MRF3 – MA3 DOMAIN-CONTAINING TRANSLATION REGULATORY FACTOR 3, Arabidopsis thaliana

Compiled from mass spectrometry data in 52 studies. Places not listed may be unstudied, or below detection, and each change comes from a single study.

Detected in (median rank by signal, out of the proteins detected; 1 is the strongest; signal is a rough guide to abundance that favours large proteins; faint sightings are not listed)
mature pollen	#430 of 3700 (1 study)
seed	#1300 of 7800 (1 study)
cell suspension culture	#1300 of 4800 (1 study)
cultured cells	#1100 of 3500 (3 studies, 1000 to 1800)
root	#1400 of 5700 (6 studies, 1300 to 2100)
leaf epidermis (Arabidopsis thaliana with Fusarium graminearum)	#1200 of 3600 (1 study)
leaf epidermis	#1200 of 3700 (1 study)
rosette	#1100 of 2500 (3 studies, 990 to 1100)
seedling	#1400 of 4200 (16 studies, middle half 1200 to 2100)
whole plant	#1600 of 4600 (5 studies, 1300 to 2000)
leaf	#1300 of 3000 (7 studies, 830 to 2400)
shoot	#1900 of 4400 (5 studies, 1200 to 2700)
seedling (Arabidopsis thaliana with Actinacidiphila bryophytorum)	#1600 of 2400 (1 study)
dry seed	#1800 of 2800 (1 study)

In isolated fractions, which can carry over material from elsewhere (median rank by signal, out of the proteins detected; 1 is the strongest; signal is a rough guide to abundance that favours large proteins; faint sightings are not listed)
leaf, ammonium sulfate fraction	#330 of 1300 (1 study)
cell suspension culture, soluble fraction	#740 of 6000 (1 study)
chloroplasts	#940 of 3700 (1 study)
seed, monosomes	#1500 of 5900 (1 study)

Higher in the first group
rosette leaves of hydroponically grown Arabidopsis thaliana Col-0 plants; simultaneous copper and iron deficiency vs control: quantified only in Cu+Fe deficiency (n=4)
leaves of 28-day-old Arabidopsis thaliana plants; pNHP1 line vs wild type: 2.5x (n=3)
leaves of 28-day-old Arabidopsis thaliana plants; pNHP2 line vs wild type: 1.9x (n=3)
roots of 11-day-old Arabidopsis thaliana seedlings; 10 mM KNO3 vs 1 mM KNO3, in Col-0 wild type: 1.5x (n=4)

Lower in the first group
seeds of Arabidopsis thaliana Col-0; 48 h vs 26 h after imbibition: 3.5x (n=3)
seeds of Arabidopsis thaliana accession Cvi-0; imbibed (48 h) vs after-ripened seeds, monosomal fraction: 2.8x (n=3)

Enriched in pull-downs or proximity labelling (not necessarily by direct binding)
anti-GFP pull-downs from leaves of adult Arabidopsis thaliana plants inoculated with Pseudomonas syringae pv. tomato DC3000 hrcC-; YFP-RH3 pull-down vs untransformed control, Pst DC3000 hrcC- inoculated: quantified only in RH3 hrcC- (n=3)